## transketolase (LOC100818028), Glycine max

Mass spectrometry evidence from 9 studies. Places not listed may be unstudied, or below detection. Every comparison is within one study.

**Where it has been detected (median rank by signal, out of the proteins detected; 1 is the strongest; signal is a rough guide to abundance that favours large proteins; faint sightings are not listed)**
• root  no. 48 of 5500 (1 study)
• radicle  no. 99 of 3100 (1 study)
• alternative protein food  no. 360 of 4300 (1 study)
• tofu  no. 260 of 1300 (1 study)
• seed  no. 590 of 3500 (1 study)
• miso (microbial community with Glycine max)  no. 390 of 1200 (1 study)
• tempeh (microbial community with Glycine max)  no. 400 of 1100 (1 study)
• leaf (Glycine max with Tetranychus urticae)  no. 370 of 840 (1 study)
• leaf  no. 980 of 1800 (4 studies, 520 to 1600)